## HGT7 (Hgt7p) in Candida albicans

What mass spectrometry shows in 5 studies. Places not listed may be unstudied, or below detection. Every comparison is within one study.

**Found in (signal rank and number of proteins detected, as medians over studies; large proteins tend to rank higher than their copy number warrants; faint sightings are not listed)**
  bone marrow-derived macrophages (Mus musculus with Candida albicans) [#620 of 9300 (1 study)]
  cultured cells [#600 of 3600 (3 studies, 110 to 1300)]

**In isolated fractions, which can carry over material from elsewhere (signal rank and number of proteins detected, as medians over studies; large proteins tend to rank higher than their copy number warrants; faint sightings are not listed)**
  cultured cells, mitochondria [#460 of 2000 (1 study)]

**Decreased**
  Spider medium vs YNB minimal medium [Candida albicans SC5314 cells]: 29× (n=4)
  gid5 deletion vs wild type [Candida albicans cells]: 1.6× (n=3)
  gid4 deletion vs wild type, 60 min copper stress [Candida albicans cells]: 1.8× (n=2)